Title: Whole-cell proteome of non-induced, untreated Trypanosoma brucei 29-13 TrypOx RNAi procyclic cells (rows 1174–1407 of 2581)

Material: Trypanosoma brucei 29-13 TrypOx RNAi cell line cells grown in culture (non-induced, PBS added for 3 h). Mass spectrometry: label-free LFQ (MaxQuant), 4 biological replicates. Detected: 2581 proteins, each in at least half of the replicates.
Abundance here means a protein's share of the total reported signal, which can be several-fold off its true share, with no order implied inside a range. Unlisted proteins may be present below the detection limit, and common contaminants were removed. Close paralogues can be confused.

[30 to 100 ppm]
{"gene": "10C8.285", "protein": "Mitochondrial carrier protein, putative"}
{"gene": "25N14.150", "protein": "Uncharacterized protein"}
{"gene": "25N14.160", "protein": "Uncharacterized protein"}
{"gene": "25N14.50", "protein": "non-specific serine/threonine protein kinase"}
{"gene": "25N24.100", "protein": "Retrotransposon hot spot (RHS) protein, putative"}
{"gene": "30J2.15", "protein": "Uncharacterized protein"}
{"gene": "30M24.315", "protein": "Intraflagellar transport protein 43"}
{"gene": "CFAP43", "protein": "Cilia- and flagella-associated protein 43"}
{"gene": "PRMT7", "protein": "Protein arginine N-methyltransferase 7"}
{"gene": "Tb03.1J15.630", "protein": "MPN domain-containing protein"}
{"gene": "Tb03.26J7.270", "protein": "UV excision repair protein RAD23"}
{"gene": "Tb03.27C5.280", "protein": "Uncharacterized protein"}
{"gene": "Tb03.27F10.120", "protein": "Intraflagellar transport protein A1"}
{"gene": "Tb03.27F10.400", "protein": "Uncharacterized protein"}
{"gene": "Tb03.28C22.910", "protein": "RNA-binding protein, putative"}
{"gene": "Tb03.30P12.1100", "protein": "Uncharacterized protein"}
{"gene": "Tb03.30P12.1240", "protein": "Protein phosphatase"}
{"gene": "Tb03.30P12.250", "protein": "Cilia- and flagella-associated protein 251"}
{"gene": "Tb03.30P12.500", "protein": "Mitochondrial RNA binding complex 1 subunit"}
{"gene": "Tb03.3K10.230", "protein": "Uncharacterized protein"}
{"gene": "Tb03.48O8.140", "protein": "Uncharacterized protein"}
{"gene": "Tb03.5L5.640", "protein": "Uncharacterized protein"}
{"gene": "Tb03.5L5.820", "protein": "Tryptophan--tRNA ligase, cytoplasmic"}
{"gene": "Tb04.1D20.50", "protein": "Uncharacterized protein"}
{"gene": "Tb04.1H19.1210", "protein": "Uncharacterized protein"}
{"gene": "Tb04.1H19.410", "protein": "Centrin, putative"}
{"gene": "Tb04.1H19.710", "protein": "Uncharacterized protein"}
{"gene": "Tb04.26G5.600", "protein": "Protein phosphatase"}
{"gene": "Tb04.29M18.310", "protein": "Thioredoxin-like fold domain-containing protein"}
{"gene": "Tb04.2H8.1110", "protein": "Uncharacterized protein"}
{"gene": "Tb04.2H8.550", "protein": "Dihydroxyacetone phosphate acyltransferase, putative"}
{"gene": "Tb04.2H8.730", "protein": "Uncharacterized protein"}
{"gene": "Tb04.2L9.1050", "protein": "Ribosomal RNA processing protein 6"}
{"gene": "Tb04.2L9.1260", "protein": "EF-hand domain-containing protein"}
{"gene": "Tb04.2L9.350", "protein": "Peroxisomal ATPase PEX1"}
{"gene": "Tb04.3I12.350", "protein": "inosine/xanthosine triphosphatase"}
{"gene": "Tb04.3I12.360", "protein": "diphthine methyl ester synthase"}
{"gene": "Tb04.5D20.460", "protein": "Uncharacterized protein"}
{"gene": "Tb04.5E12.970", "protein": "Uncharacterized protein"}
{"gene": "Tb05.26K5.180", "protein": "ribose-phosphate diphosphokinase"}
{"gene": "Tb05.26K5.190", "protein": "EF-hand domain-containing family member C2"}
{"gene": "Tb05.28F8.400", "protein": "Thioredoxin-like protein"}
{"gene": "Tb05.29K2.610", "protein": "Uncharacterized protein"}
{"gene": "Tb05.30H13.270", "protein": "Uncharacterized protein"}
{"gene": "Tb05.30H13.920", "protein": "Cytochrome b5 heme-binding domain-containing protein"}
{"gene": "Tb05.6E7.1020", "protein": "Adenylate kinase, putative"}
{"gene": "Tb06.26G9.180", "protein": "Dynein heavy chain region D6 P-loop domain-containing protein"}
{"gene": "Tb06.26G9.270", "protein": "Calmodulin, putative"}
{"gene": "Tb06.26G9.40", "protein": "Tetratricopeptide repeat domain 5"}
{"gene": "Tb06.28P18.1160", "protein": "N-acetyltransferase B complex (NatB) non catalytic subunit"}
{"gene": "Tb06.3A7.820", "protein": "PITH domain-containing protein"}
{"gene": "Tb06.3D8.330", "protein": "Abnormal spindle-like microcephaly-associated protein ASH domain-containing protein"}
{"gene": "Tb06.4F7.240", "protein": "Uncharacterized protein"}
{"gene": "Tb06.4F7.300", "protein": "Uncharacterized protein"}
{"gene": "Tb06.4F7.440", "protein": "Autophagy-related protein 27"}
{"gene": "Tb06.4F7.840", "protein": "Uncharacterized protein"}
{"gene": "Tb06.4F7.90", "protein": "FUN14 family"}
{"gene": "Tb06.4M18.340", "protein": "Uncharacterized protein"}
{"gene": "Tb06.4M18.350", "protein": "40S ribosomal protein S30"}
{"gene": "Tb06.5F5.130", "protein": "Ubiquitin carboxyl-terminal hydrolase, putative"}
{"gene": "Tb06.5F5.460", "protein": "Uncharacterized protein"}
{"gene": "Tb07.10C21.340", "protein": "ODAD1 central coiled coil region domain-containing protein"}
{"gene": "Tb07.10C21.470", "protein": "glutamine--fructose-6-phosphate transaminase (isomerizing)"}
{"gene": "Tb07.13M20.120", "protein": "Mu-adaptin 1, putative"}
{"gene": "Tb07.13M20.420", "protein": "Uncharacterized protein"}
{"gene": "Tb07.15M23.210", "protein": "Methyltransferase"}
{"gene": "Tb07.15M23.620", "protein": "Uncharacterized protein"}
{"gene": "Tb07.21H15.120", "protein": "DUF4139 domain-containing protein"}
{"gene": "Tb07.21H15.320", "protein": "MYND-type domain-containing protein"}
{"gene": "Tb07.21H15.350", "protein": "Uncharacterized protein"}
{"gene": "Tb07.21H15.470", "protein": "Paraflagellar rod protein, putative"}
{"gene": "Tb07.22O10.260", "protein": "Nucleoporin"}
{"gene": "Tb07.26A24.20", "protein": "NAD(P)-dependent steroid dehydrogenase-like protein"}
{"gene": "Tb07.26A24.930", "protein": "Uncharacterized protein"}
{"gene": "Tb07.26A24.970", "protein": "VWFA domain-containing protein"}
{"gene": "Tb07.27M11.290", "protein": "Glutathione peroxidase"}
{"gene": "Tb07.28B13.380", "protein": "tyrosine--tRNA ligase"}
{"gene": "Tb07.29K4.730", "protein": "Transmembrane protein"}
{"gene": "Tb07.2F2.620", "protein": "Kinesin, putative"}
{"gene": "Tb07.43M14.520", "protein": "Heat shock protein DnaJ, putative"}
{"gene": "Tb07.5F10.630", "protein": "Protein phosphatase 2C, putative"}
{"gene": "Tb08.10J17.530", "protein": "Leucine-rich repeat protein"}
{"gene": "Tb08.10J17.560", "protein": "Mitogen-activated protein kinase, putative"}
{"gene": "Tb08.11J15.1130", "protein": "Uncharacterized protein"}
{"gene": "Tb08.11J15.490", "protein": "Uncharacterized protein"}
{"gene": "Tb08.12O16.120", "protein": "EF-hand domain-containing protein"}
{"gene": "Tb08.12O16.130", "protein": "Proteasome regulatory non-ATP-ase subunit 10"}
{"gene": "Tb08.12O16.300", "protein": "Nucleolar RNA-binding protein, putative"}
{"gene": "Tb08.12O16.390", "protein": "Vacuolar import/degradation Vid27 C-terminal domain-containing protein"}
{"gene": "Tb08.12O16.620", "protein": "E2 ubiquitin-conjugating enzyme"}
{"gene": "Tb08.26A17.430", "protein": "Acetyl-coenzyme A synthetase"}
{"gene": "Tb08.26E13.190", "protein": "Peroxin/Ferlin domain-containing protein"}
{"gene": "Tb08.26N11.450", "protein": "U3 small nucleolar RNA-associated protein 15 C-terminal domain-containing protein"}
{"gene": "Tb08.26N11.540", "protein": "mannose-1-phosphate guanylyltransferase"}
{"gene": "Tb08.29H22.350", "protein": "ZC3H15/TMA46 family C-terminal domain-containing protein"}
{"gene": "Tb08.29H22.870", "protein": "CH-like domain-containing protein"}
{"gene": "Tb08.29O4.290", "protein": "Calcium-transporting ATPase"}
{"gene": "Tb08.29O9.140", "protein": "Uncharacterized protein"}
{"gene": "Tb08.29O9.60", "protein": "Acyl-CoA dehydrogenase, mitochondrial, putative"}
{"gene": "Tb08.30K1.500", "protein": "Fatty acyl-CoA reductase"}
{"gene": "Tb08.30K1.840", "protein": "Cyclophilin, putative"}
{"gene": "Tb08.30P3.30", "protein": "p-nitrophenylphosphatase, putative"}
{"gene": "Tb08.4A8.220", "protein": "Small GTP-binding protein Rab1"}
{"gene": "Tb09.160.0490", "protein": "J domain-containing protein"}
{"gene": "Tb09.160.0650", "protein": "Fibronectin type-III domain-containing protein"}
{"gene": "Tb09.160.1140", "protein": "Electon transport protein SCO1/SCO2, putative"}
{"gene": "Tb09.160.2210", "protein": "Glutaredoxin-like protein"}
{"gene": "Tb09.160.2650", "protein": "Uncharacterized protein"}
{"gene": "Tb09.160.2840", "protein": "Fatty acyl CoA synthetase 4"}
{"gene": "Tb09.160.3690", "protein": "phosphomevalonate kinase"}
{"gene": "Tb09.160.5620", "protein": "Uncharacterized protein"}
{"gene": "Tb09.211.0680", "protein": "CAAX prenyl protease"}
{"gene": "Tb09.211.1310", "protein": "BRCT domain-containing protein"}
{"gene": "Tb09.211.2160", "protein": "Uncharacterized protein"}
{"gene": "Tb09.211.2450", "protein": "Sperm-tail PG-rich repeat"}
{"gene": "Tb09.211.3140", "protein": "Uncharacterized protein"}
{"gene": "Tb09.211.3300", "protein": "Peroxin 19"}
{"gene": "Tb09.211.3650", "protein": "1-alkyl-2-acetylglycerophosphocholine esterase"}
{"gene": "Tb09.211.3720", "protein": "Pentacotripeptide-repeat region of PRORP domain-containing protein"}
{"gene": "Tb09.211.3780", "protein": "Uncharacterized protein"}
{"gene": "Tb09.211.4280", "protein": "Flagellar Member 5"}
{"gene": "Tb09.211.4740", "protein": "Methyltransferase type 11 domain-containing protein"}
{"gene": "Tb09.211.4760", "protein": "Metacaspase 5, putative"}
{"gene": "Tb10.26.0570", "protein": "Cns1/TTC4 wheel domain-containing protein"}
{"gene": "Tb10.389.0280", "protein": "Nrap protein domain-containing protein"}
{"gene": "Tb10.389.0550", "protein": "Ras-related protein rab-5"}
{"gene": "Tb10.389.0570", "protein": "RING-type domain-containing protein"}
{"gene": "Tb10.389.1070", "protein": "Uncharacterized protein"}
{"gene": "Tb10.406.0050", "protein": "RNA-binding protein, putative"}
{"gene": "Tb10.406.0490", "protein": "Monothiol glutaredoxin, putative"}
{"gene": "Tb10.61.0110", "protein": "ATP-dependent zinc metallopeptidase, putative"}
{"gene": "Tb10.61.1040", "protein": "Plastid-encoded RNA polymerase subunit alpha"}
{"gene": "Tb10.61.1110", "protein": "CYTH domain-containing protein"}
{"gene": "Tb10.61.1560", "protein": "Intraflagellar transport protein 80"}
{"gene": "Tb10.61.1790", "protein": "Complex 1 LYR protein domain-containing protein"}
{"gene": "Tb10.61.1910", "protein": "Clathrin light chain"}
{"gene": "Tb10.61.2060", "protein": "Leucine-rich repeat protein (LRRP)"}
{"gene": "Tb10.61.2100", "protein": "MORN repeat-containing protein 3"}
{"gene": "Tb10.61.2180", "protein": "Proteasome regulatory non-ATPase subunit 8"}
{"gene": "Tb10.61.3120", "protein": "RRM domain-containing protein"}
{"gene": "Tb10.61.3130", "protein": "Uncharacterized protein"}
{"gene": "Tb10.61.3200", "protein": "RNA-binding protein, putative"}
{"gene": "Tb10.6k15.0310", "protein": "RNA-editing substrate-binding complex 6 protein domain-containing protein"}
{"gene": "Tb10.6k15.0380", "protein": "PSP1 C-terminal domain-containing protein"}
{"gene": "Tb10.6k15.0500", "protein": "Tetratricopeptide repeat protein"}
{"gene": "Tb10.6k15.1600", "protein": "Kinetoplast DNA-associated protein, putative"}
{"gene": "Tb10.6k15.1910", "protein": "Sucraseferredoxin-like protein"}
{"gene": "Tb10.6k15.2180", "protein": "Cytochrome c oxidase subunit IX"}
{"gene": "Tb10.6k15.2920", "protein": "Rib72 protein-like protein"}
{"gene": "Tb10.6k15.3670", "protein": "Nuclear pore protein"}
{"gene": "Tb10.6k15.3810", "protein": "EF-hand domain-containing protein"}
{"gene": "Tb10.6k15.3930", "protein": "Uncharacterized protein"}
{"gene": "Tb10.70.0510", "protein": "CCAAT-binding factor domain-containing protein"}
{"gene": "Tb10.70.0530", "protein": "Small ribosomal subunit protein uS5 C-terminal domain-containing protein"}
{"gene": "Tb10.70.1460", "protein": "Uncharacterized protein"}
{"gene": "Tb10.70.1490", "protein": "Protein MEMO1"}
{"gene": "Tb10.70.1570", "protein": "WHIM2 domain-containing protein"}
{"gene": "Tb10.70.2450", "protein": "ER membrane protein complex subunit 3"}
{"gene": "Tb10.70.2600", "protein": "peptidylprolyl isomerase"}
{"gene": "Tb10.70.2610", "protein": "Dolichol-phosphate mannosyltransferase subunit 1"}
{"gene": "Tb10.70.3070", "protein": "Mitochondrial import inner membrane translocase subunit TIM50"}
{"gene": "Tb10.70.3670", "protein": "CBS domain-containing protein"}
{"gene": "Tb10.70.3850", "protein": "RNA editing 3' exouridylylase MP99"}
{"gene": "Tb10.70.4300", "protein": "U2 splicing auxiliary factor, putative"}
{"gene": "Tb10.70.4350", "protein": "N-acetyltransferase, putative"}
{"gene": "Tb10.70.5440", "protein": "Chaperone protein DNAJ, putative"}
{"gene": "Tb10.70.5840", "protein": "Major vault protein, putative"}
{"gene": "Tb10.70.5980", "protein": "Uncharacterized protein"}
{"gene": "Tb10.70.6170", "protein": "Uncharacterized protein"}
{"gene": "Tb10.70.6180", "protein": "ATP-dependent RNA helicase"}
{"gene": "Tb10.70.6260", "protein": "Uncharacterized protein"}
{"gene": "Tb10.70.6620", "protein": "Methionine aminopeptidase 2"}
{"gene": "Tb10.70.7480", "protein": "V-type proton ATPase subunit H"}
{"gene": "Tb11.01.0290", "protein": "carbonic anhydrase"}
{"gene": "Tb11.01.0320", "protein": "Zinc finger, MYND-type containing 10"}
{"gene": "Tb11.01.0610", "protein": "Probable eukaryotic initiation factor 4A"}
{"gene": "Tb11.01.0780", "protein": "Programmed cell death protein 5"}
{"gene": "Tb11.01.0790", "protein": "P21-C-terminal region-binding protein"}
{"gene": "Tb11.01.1170", "protein": "Uncharacterized protein"}
{"gene": "Tb11.01.1670", "protein": "Uncharacterized protein"}
{"gene": "Tb11.01.1910", "protein": "Enoyl-CoA hydratase/isomerase domain-containing protein"}
{"gene": "Tb11.01.1980", "protein": "Uncharacterized protein"}
{"gene": "Tb11.01.2070", "protein": "Uncharacterized protein"}
{"gene": "Tb11.01.2880", "protein": "Uncharacterized protein"}
{"gene": "Tb11.01.3080", "protein": "Heat shock protein 70, putative"}
{"gene": "Tb11.01.4450", "protein": "Cyclin 1"}
{"gene": "Tb11.01.4850", "protein": "Uncharacterized protein"}
{"gene": "Tb11.01.5070", "protein": "PPPDE domain-containing protein"}
{"gene": "Tb11.01.5240", "protein": "Uncharacterized protein"}
{"gene": "Tb11.01.5760", "protein": "Oxidoreductase"}
{"gene": "Tb11.01.5820", "protein": "RNA-binding protein"}
{"gene": "Tb11.01.5990", "protein": "Uncharacterized protein"}
{"gene": "Tb11.01.6530", "protein": "Coatomer subunit epsilon"}
{"gene": "Tb11.01.6610", "protein": "Uncharacterized protein"}
{"gene": "Tb11.01.6790", "protein": "Uncharacterized protein"}
{"gene": "Tb11.01.6890", "protein": "Small GTPase, putative"}
{"gene": "Tb11.01.7630", "protein": "Uncharacterized protein"}
{"gene": "Tb11.01.8650", "protein": "Flagellar Member 7"}
{"gene": "Tb11.02.0110", "protein": "RRP12 HEAT domain-containing protein"}
{"gene": "Tb11.02.0220", "protein": "Uncharacterized protein"}
{"gene": "Tb11.02.0460", "protein": "Nuclear pore complex protein"}
{"gene": "Tb11.02.0570", "protein": "Histone-binding protein RBBP4-like N-terminal domain-containing protein"}
{"gene": "Tb11.02.0860", "protein": "ATPase AAA-type core domain-containing protein"}
{"gene": "Tb11.02.0890", "protein": "Uncharacterized protein"}
{"gene": "Tb11.02.0990", "protein": "Adenylate kinase"}
{"gene": "Tb11.02.1190", "protein": "Trichohyalin-plectin-homology domain-containing protein"}
{"gene": "Tb11.02.1470", "protein": "C3H1-type domain-containing protein"}
{"gene": "Tb11.02.1910", "protein": "Coiled-coil domain-containing protein"}
{"gene": "Tb11.02.2280", "protein": "SURF1-like protein"}
{"gene": "Tb11.02.2390", "protein": "Protein-serine/threonine kinase"}
{"gene": "Tb11.02.3200", "protein": "Dynein arm light chain, axonemal, putative"}
{"gene": "Tb11.02.3390", "protein": "Dynein axonemal light chain 1"}
{"gene": "Tb11.02.3595", "protein": "Protein translation factor SUI1 homolog, putative"}
{"gene": "Tb11.02.3990", "protein": "S-phase kinase-associated protein, putative"}
{"gene": "Tb11.02.4100", "protein": "Pretranslocation protein, alpha subunit, putative"}
{"gene": "Tb11.02.4140", "protein": "inositol-polyphosphate 5-phosphatase"}
{"gene": "Tb11.02.4950", "protein": "PUA domain-containing protein"}
{"gene": "Tb11.02.5000", "protein": "NGG1 interacting factor 3-like"}
{"gene": "Tb11.02.5620", "protein": "Dynein light chain, putative"}
{"gene": "Tb11.03.0470", "protein": "Cyclic nucleotide-binding domain-containing protein"}
{"gene": "Tb11.03.0950", "protein": "Electron transfer flavoprotein subunit beta"}
{"gene": "Tb11.12.0014", "protein": "Transmembrane protein"}
{"gene": "Tb11.18.0003", "protein": "Uncharacterized protein"}
{"gene": "Tb11.18.0015", "protein": "Uncharacterized protein"}
{"gene": "Tb11.22.0004", "protein": "MEX67-like NTF2-like domain-containing protein"}
{"gene": "Tb11.47.0012", "protein": "Glutaredoxin, putative"}
{"gene": "Tb11.50.0006", "protein": "Epsin, putative"}
{"gene": "TB927.1.1420", "protein": "Uncharacterized protein"}
{"gene": "TB927.1.3000", "protein": "Aminoacylase, putative"}
{"gene": "TB927.1.3070", "protein": "Uncharacterized protein"}
{"gene": "TB927.1.3110", "protein": "Soluble N-ethylmaleimide sensitive factor (NSF) attachment protein, putative"}
{"gene": "TB927.1.4690", "protein": "type I protein arginine methyltransferase"}
{"gene": "TB927.1.880", "protein": "Midasin"}
{"gene": "XAC1", "protein": "PBP1-interacting protein XAC1"}